**Chlorocebus sabaeus PHGDH (D-3-phosphoglycerate dehydrogenase) [A0A0D9S621]**

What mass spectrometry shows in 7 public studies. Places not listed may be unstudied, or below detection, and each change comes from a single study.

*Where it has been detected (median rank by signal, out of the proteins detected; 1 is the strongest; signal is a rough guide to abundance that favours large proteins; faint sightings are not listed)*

COS-7 cells | no. 270 of 7900 (1 study)
Vero E6 cells (Chlorocebus sabaeus with Severe acute respiratory syndrome coronavirus 2) | no. 280 of 2000 (6 studies, 190 to 1100)
Vero E6 cells | no. 2000 of 5100 (2 studies, 1500 to 2600)